LOC100686930 – T-complex protein 1 subunit beta, Canis lupus

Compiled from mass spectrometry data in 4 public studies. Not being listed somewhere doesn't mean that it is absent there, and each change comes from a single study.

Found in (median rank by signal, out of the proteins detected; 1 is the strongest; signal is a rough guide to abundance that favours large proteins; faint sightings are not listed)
* endothelial colony-forming cells: no. 650 of 7200 (1 study)

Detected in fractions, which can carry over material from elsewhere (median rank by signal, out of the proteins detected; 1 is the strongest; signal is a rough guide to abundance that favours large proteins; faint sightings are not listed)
* MDCK cells, extracellular vesicles: no. 110 of 780 (1 study)
* adipose-derived mesenchymal stem cells, culture medium: no. 140 of 580 (2 studies, 74 to 200)